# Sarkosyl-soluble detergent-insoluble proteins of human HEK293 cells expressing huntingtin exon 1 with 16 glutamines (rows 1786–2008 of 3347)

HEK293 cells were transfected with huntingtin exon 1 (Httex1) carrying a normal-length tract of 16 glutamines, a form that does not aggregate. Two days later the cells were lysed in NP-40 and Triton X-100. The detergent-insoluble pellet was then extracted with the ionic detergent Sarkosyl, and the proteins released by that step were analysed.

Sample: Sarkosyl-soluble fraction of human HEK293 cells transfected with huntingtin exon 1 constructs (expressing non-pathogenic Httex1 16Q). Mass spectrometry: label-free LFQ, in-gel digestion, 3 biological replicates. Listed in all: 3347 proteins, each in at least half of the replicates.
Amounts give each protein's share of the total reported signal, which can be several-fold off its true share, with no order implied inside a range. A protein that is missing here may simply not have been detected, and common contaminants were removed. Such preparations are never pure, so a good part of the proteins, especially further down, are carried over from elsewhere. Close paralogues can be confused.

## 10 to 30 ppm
gene	name	annotated_in
ABHD10	Palmitoyl-protein thioesterase ABHD10, mitochondrial	mitochondrion
ABLIM1	Actin-binding LIM protein 1	cytoplasm and cytoskeleton
ACP1	Low molecular weight phosphotyrosine protein phosphatase	cytoplasm
ACTR1A	Alpha-centractin	cytoplasm and cytoskeleton
ADD2	Beta-adducin	cytoplasm and cytoskeleton
AGO2	Protein argonaute-2	cytoplasm and p-body
AHSA1	Activator of 90 kDa heat shock protein ATPase homolog 1	cytoplasm and cytosol
AKR1B1	Aldo-keto reductase family 1 member B1	cytoplasm
ALKBH2	DNA oxidative demethylase ALKBH2	nucleus and nucleolus
ANAPC4	Anaphase-promoting complex subunit 4	nucleus
ANKRD17	Ankyrin repeat domain-containing protein 17	cytoplasm and nucleus
AP2A2	AP-2 complex subunit alpha-2	cell membrane and membrane
AP2S1	AP-2 complex subunit sigma	cell membrane and membrane
ATAD1	Outer mitochondrial transmembrane helix translocase	mitochondrion and peroxisome
ATIC	Bifunctional purine biosynthesis protein ATIC	cytoplasm and cytosol
ATP6V1C1	V-type proton ATPase subunit C 1	cytoplasmic vesicle and secretory vesicle
ATXN2	Ataxin-2	cytoplasm
BCKDK	Branched-chain alpha-ketoacid dehydrogenase kinase	mitochondrion
BUD13	BUD13 homolog	nucleus
C9orf78	Splicing factor C9orf78	nucleus and chromosome
CAPZA2	F-actin-capping protein subunit alpha-2	
CASC3	Protein CASC3	cytoplasm and perinuclear region
CAT	Catalase	peroxisome
CCDC167	Coiled-coil domain-containing protein 167	membrane
CCNH	Cyclin-H	nucleus
CCNY	Cyclin-Y	cell membrane and nucleus
CDK2AP1/CDK2AP2	Cyclin-dependent kinase 2-associated protein 1	nucleus and chromosome
CDKN2A	Cyclin-dependent kinase inhibitor 2A	cytoplasm and nucleus
CENPM	Centromere protein M	nucleus and cytoplasm
CENPN	Centromere protein N	nucleus and chromosome
CENPO	Centromere protein O	nucleus and chromosome
CENPU	Centromere protein U	cytoplasm and nucleus
CENPX	Centromere protein X	nucleus and chromosome
CEP43	Centrosomal protein 43	cytoplasm and cytoskeleton
CGN	Cingulin	cell junction and tight junction
CKMT1A	Creatine kinase U-type, mitochondrial	mitochondrion
CLK2	Dual specificity protein kinase CLK2	nucleus
CMC1	COX assembly mitochondrial protein homolog	mitochondrion
CNOT7	CCR4-NOT transcription complex subunit 7	nucleus and cytoplasm
COA3	Cytochrome c oxidase assembly factor 3 homolog, mitochondrial	mitochondrion
COL18A1	Collagen alpha-1(XVIII) chain	secreted and extracellular space
COLGALT1	Procollagen galactosyltransferase 1	endoplasmic reticulum
COPS2	COP9 signalosome complex subunit 2	cytoplasm and nucleus
COPS3	COP9 signalosome complex subunit 3	cytoplasm and nucleus
COPS5	COP9 signalosome complex subunit 5	cytoplasm and cytosol
COPS6	COP9 signalosome complex subunit 6	nucleus and cytoplasm
CORO7/PAM16	Coronin-7	Golgi and cytoplasmic vesicle
COX6B1	Cytochrome c oxidase subunit 6B1	mitochondrion
CREB1	Cyclic AMP-responsive element-binding protein 1	nucleus
CS	Citrate synthase, mitochondrial	mitochondrion
DARS2	Aspartate--tRNA ligase, mitochondrial	mitochondrion
DBT	Lipoamide acyltransferase component of branched-chain alpha-keto acid dehydrogenase complex, mitochondrial	mitochondrion
DCAF7	DDB1- and CUL4-associated factor 7	cytoplasm and nucleus
DDT/DDTL	D-dopachrome decarboxylase	cytoplasm
DDX19B/DDX19A	ATP-dependent RNA helicase DDX19B	cytoplasm and nucleus
DLST	Dihydrolipoyllysine-residue succinyltransferase component of 2-oxoglutarate dehydrogenase complex, mitochondrial	mitochondrion and nucleus
DLX2/DLX5	Homeobox protein DLX-2	nucleus
DNAJC11	DnaJ homolog subfamily C member 11	mitochondrion
DNTTIP1	Deoxynucleotidyltransferase terminal-interacting protein 1	nucleus
DRAP1	Dr1-associated corepressor	nucleus
E2F6	Transcription factor E2F6	nucleus
EIF2B2	Translation initiation factor eIF2B subunit beta	cytoplasm and cytosol
EIF2B4	Translation initiation factor eIF2B subunit delta	cytoplasm and cytosol
EIF4A2	Eukaryotic initiation factor 4A-II	
EIF4G3	Eukaryotic translation initiation factor 4 gamma 3	
EMC2	ER membrane protein complex subunit 2	endoplasmic reticulum
ERCC2	General transcription and DNA repair factor IIH helicase subunit XPD	nucleus and cytoplasm
ERCC3	General transcription and DNA repair factor IIH helicase/translocase subunit XPB	nucleus
ERLIN1	Erlin-1	endoplasmic reticulum
ERP29	Endoplasmic reticulum resident protein 29	endoplasmic reticulum and melanosome
ESRRA	Steroid hormone receptor ERR1	nucleus and cytoplasm
ETFB	Electron transfer flavoprotein subunit beta	mitochondrion
FAM133B	Protein FAM133B	
FBXW11	F-box/WD repeat-containing protein 11	cytoplasm and nucleus
FNBP4	Formin-binding protein 4	
FTH1	Ferritin heavy chain	cytoplasm and lysosome
GLG1	Golgi apparatus protein 1	Golgi and cytoplasm
GNA13	Guanine nucleotide-binding protein subunit alpha-13	cell membrane and melanosome
GNAQ	Guanine nucleotide-binding protein G(q) subunit alpha	cell membrane and Golgi
GOLGA7	Golgin subfamily A member 7	Golgi
GPI	Glucose-6-phosphate isomerase	cytoplasm and secreted
GPS1	COP9 signalosome complex subunit 1	cytoplasm and nucleus
GTF2E2	Transcription initiation factor IIE subunit beta	nucleus
GTF2H2/GTF2H2C	General transcription factor IIH subunit 2	nucleus
GTF2H3	General transcription factor IIH subunit 3	nucleus
HMGXB4	HMG domain-containing protein 4	nucleus
HOXA5	Homeobox protein Hox-A5	nucleus
HSPA4	Heat shock 70 kDa protein 4	cytoplasm
IDE	Insulin-degrading enzyme	cytoplasm and cytosol
INPP5A	Inositol polyphosphate-5-phosphatase A	cell membrane and cell projection
INTS10	Integrator complex subunit 10	nucleus
INTS15	Integrator complex subunit 15	nucleus and chromosome
INTS2	Integrator complex subunit 2	nucleus and cytoplasm
INTS6	Integrator complex subunit 6	nucleus and chromosome
INTS7	Integrator complex subunit 7	nucleus and chromosome
ITGB3BP	Centromere protein R	nucleus and chromosome
ITPR2	Inositol 1,4,5-trisphosphate-gated calcium channel ITPR2	endoplasmic reticulum and cytoplasmic vesicle
IVL	Involucrin	cytoplasm
KAT8	Histone acetyltransferase KAT8	nucleus and chromosome
KCTD12	BTB/POZ domain-containing protein KCTD12	presynaptic cell membrane and postsynaptic cell membrane
KDELR1	ER lumen protein-retaining receptor 1	Golgi and cytoplasmic vesicle
KEAP1	Kelch-like ECH-associated protein 1	cytoplasm and nucleus
KIDINS220	Kinase D-interacting substrate of 220 kDa	membrane and late endosome
KLHL7	Kelch-like protein 7	nucleus and cytoplasm
KPNA6	Importin subunit alpha-7	
LENG8	Leukocyte receptor cluster member 8	
MAFG	Transcription factor MafG	nucleus
MAP7D1	MAP7 domain-containing protein 1	cytoplasm and cytoskeleton
MARCKS	Myristoylated alanine-rich C-kinase substrate	cell membrane and cytoplasm
MED23	Mediator of RNA polymerase II transcription subunit 23	nucleus
MED27	Mediator of RNA polymerase II transcription subunit 27	nucleus
MED28	Mediator of RNA polymerase II transcription subunit 28	nucleus and cytoplasm
MIEF1	Mitochondrial ribosome and complex I assembly factor AltMIEF1	mitochondrion
MIS12	Protein MIS12 homolog	chromosome and centromere
MIS18BP1	Mis18-binding protein 1	nucleus and chromosome
MMGT1	ER membrane protein complex subunit 5	endoplasmic reticulum and Golgi
MNAT1	CDK-activating kinase assembly factor MAT1	nucleus
MORC2	ATPase MORC2	nucleus and cytoplasm
MPDZ	Multiple PDZ domain protein	cell membrane and apical cell membrane
MRPS2	Small ribosomal subunit protein uS2m	mitochondrion
MRPS28	Small ribosomal subunit protein bS1m	mitochondrion
MTIF3	Translation initiation factor IF-3, mitochondrial	mitochondrion
MYL12A/MYL12B/MYL9	Myosin regulatory light chain 12A	
NCAPD2	Condensin complex subunit 1	nucleus and cytoplasm
NCAPG2	Condensin-2 complex subunit G2	nucleus
NDUFB10	NADH dehydrogenase [ubiquinone] 1 beta subcomplex subunit 10	mitochondrion
NELFCD	Negative elongation factor C/D	nucleus
NFRKB	Nuclear factor related to kappa-B-binding protein	nucleus
NIN	Ninein	cytoplasm and cytoskeleton
NMD3	60S ribosomal export protein NMD3	cytoplasm and nucleus
NME4	Nucleoside diphosphate kinase, mitochondrial	mitochondrion
ORC1	Origin recognition complex subunit 1	nucleus
PAICS	Bifunctional phosphoribosylaminoimidazole carboxylase/phosphoribosylaminoimidazole succinocarboxamide synthetase	
PARK7	Parkinson disease protein 7	cell membrane and cytoplasm
PAXX	Protein PAXX	nucleus and chromosome
PCGF6	Polycomb group RING finger protein 6	nucleus
PDCD5	Programmed cell death protein 5	
PDCD6IP	Programmed cell death 6-interacting protein	cytoplasm and cytosol
PDHB	Pyruvate dehydrogenase E1 component subunit beta, mitochondrial	mitochondrion
PDZD11	PDZ domain-containing protein 11	secreted and cytoplasm
PFDN5	Prefoldin subunit 5	nucleus and cytoplasm
PGD	6-phosphogluconate dehydrogenase, decarboxylating	cytoplasm
PGRMC1	Membrane-associated progesterone receptor component 1	microsome membrane and smooth endoplasmic reticulum membrane
PHF10	PHD finger protein 10	nucleus
PIMREG	Protein PIMREG	nucleus and nucleolus
PLOD1	Procollagen-lysine,2-oxoglutarate 5-dioxygenase 1	rough endoplasmic reticulum membrane
PLOD3	Multifunctional procollagen lysine hydroxylase and glycosyltransferase LH3	rough endoplasmic reticulum and endoplasmic reticulum
PML	Protein PML	nucleus and nucleoplasm
PNISR	Arginine/serine-rich protein PNISR	nucleus
POF1B	Protein POF1B	cell junction and tight junction
POLR1H	DNA-directed RNA polymerase I subunit RPA12	nucleus and nucleolus
POLRMT	DNA-directed RNA polymerase, mitochondrial	mitochondrion
PPA1	Inorganic pyrophosphatase	cytoplasm
PRPF18	Pre-mRNA-splicing factor 18	nucleus
PSMA1	Proteasome subunit alpha type-1	cytoplasm and nucleus
PSMA3	Proteasome subunit alpha type-3	cytoplasm and nucleus
PSMA6	Proteasome subunit alpha type-6	cytoplasm and nucleus
PSMB2	Proteasome subunit beta type-2	cytoplasm and nucleus
PSMB6	Proteasome subunit beta type-6	cytoplasm and nucleus
PSMC2	26S proteasome regulatory subunit 7	cytoplasm
PSME3	Proteasome activator complex subunit 3	nucleus and cytoplasm
PURB	Transcriptional regulator protein Pur-beta	nucleus
PYGL	Glycogen phosphorylase, liver form	cytoplasm and cytosol
RAB5C	Ras-related protein Rab-5C	cell membrane and early endosome membrane
RAB6A/RAB6B	Ras-related protein Rab-6A	Golgi and cytoplasmic vesicle
RAB7A	Ras-related protein Rab-7a	cytoplasmic vesicle and phagosome membrane
RBMS1	RNA-binding motif, single-stranded-interacting protein 1	nucleus
RCN2	Reticulocalbin-2	endoplasmic reticulum
RGPD8/RGPD5	RANBP2-like and GRIP domain-containing protein 8	
RLF	Zinc finger protein Rlf	nucleus
RPL37	Large ribosomal subunit protein eL37	cytoplasm
RREB1	Ras-responsive element-binding protein 1	nucleus
SAP30	Histone deacetylase complex subunit SAP30	nucleus
SBDS	Ribosome maturation protein SBDS	cytoplasm and nucleus
SDE2	Splicing regulator SDE2	nucleus and cytoplasm
SGPL1	Sphingosine-1-phosphate lyase 1	endoplasmic reticulum
SLU7	Pre-mRNA-splicing factor SLU7	nucleus and cytoplasm
SNRNP27	U4/U6.U5 small nuclear ribonucleoprotein 27 kDa protein	nucleus
SNRNP48	U11/U12 small nuclear ribonucleoprotein 48 kDa protein	nucleus
SNTB2	Beta-2-syntrophin	membrane and cytoplasmic vesicle
SNX9	Sorting nexin-9	cytoplasmic vesicle membrane and cell membrane
SP3	Transcription factor Sp3	nucleus and pml body
SPECC1	Cytospin-B	nucleus and membrane
SRI	Sorcin	cytoplasm and sarcoplasmic reticulum membrane
STAT3	Signal transducer and activator of transcription 3	cytoplasm and nucleus
STEEP1	STING ER exit protein	cytoplasm and endoplasmic reticulum
STMN1	Stathmin	cytoplasm and cytoskeleton
STOM	Stomatin	cell membrane and cytoplasm
TADA3	Transcriptional adapter 3	nucleus
TAF1	Transcription initiation factor TFIID subunit 1	nucleus
TAF5	Transcription initiation factor TFIID subunit 5	nucleus
TAF8	Transcription initiation factor TFIID subunit 8	nucleus and cytoplasm
TAF9B	Transcription initiation factor TFIID subunit 9B	nucleus
THEM6	Protein THEM6	secreted
TMEM109	Voltage-gated monoatomic cation channel TMEM109	nucleus and endoplasmic reticulum
TNPO1	Transportin-1	cytoplasm and nucleus
TOP3A	DNA topoisomerase 3-alpha	mitochondrion
TRIM25	E3 ubiquitin/ISG15 ligase TRIM25	cytoplasm and stress granule
TTC7B	Tetratricopeptide repeat protein 7B	cytoplasm and cytosol
TWF1	Twinfilin-1	cytoplasm and cytoskeleton
TWNK	Twinkle mtDNA helicase	mitochondrion
UBE2A	Ubiquitin-conjugating enzyme E2 A	late endosome and lysosome
UBE2L3/UBE2L5	Ubiquitin-conjugating enzyme E2 L3	nucleus and cytoplasm
UBE2S	Ubiquitin-conjugating enzyme E2 S	
UCHL5	Ubiquitin carboxyl-terminal hydrolase isozyme L5	cytoplasm and nucleus
UIMC1	BRCA1-A complex subunit RAP80	nucleus
USF1	Upstream stimulatory factor 1	nucleus
USP48	Ubiquitin carboxyl-terminal hydrolase 48	cytoplasm and nucleus
VARS1	Valine--tRNA ligase	
WAPL	Wings apart-like protein homolog	nucleus and chromosome
WARS1	Tryptophan--tRNA ligase, cytoplasmic	cytoplasm
WDR76	WD repeat-containing protein 76	
XPO1	Exportin-1	cytoplasm and nucleus
XRN1	5'-3' exoribonuclease 1	cytoplasm
ZC3H8	Zinc finger CCCH domain-containing protein 8	nucleus
ZMYM2	Zinc finger MYM-type protein 2	nucleus
ZNF318	Zinc finger protein 318	nucleus
ZNF428	Zinc finger protein 428	
ZNF687	Zinc finger protein 687	cytoplasm and nucleus
ZNF691	Zinc finger protein 691	nucleus
ZNF768	Zinc finger protein 768	nucleus and chromosome
ZNF787	Zinc finger protein 787	nucleus
ZZZ3	ZZ-type zinc finger-containing protein 3	nucleus